== OJ1669_F01.12-2 (2 coiled coil domains of eukaryotic origin (31.3 kD)-like protein), Oryza sativa ==

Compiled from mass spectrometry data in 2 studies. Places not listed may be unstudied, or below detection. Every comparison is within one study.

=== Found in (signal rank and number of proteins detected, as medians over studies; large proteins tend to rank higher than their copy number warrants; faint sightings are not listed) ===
  seed [#2100 of 6000 (1 study)]
  leaf [#3800 of 7700 (2 studies, 3100 to 4600)]

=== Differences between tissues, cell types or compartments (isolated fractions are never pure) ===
  Oryza sativa; seed vs leaf: 2.5× higher (n=3)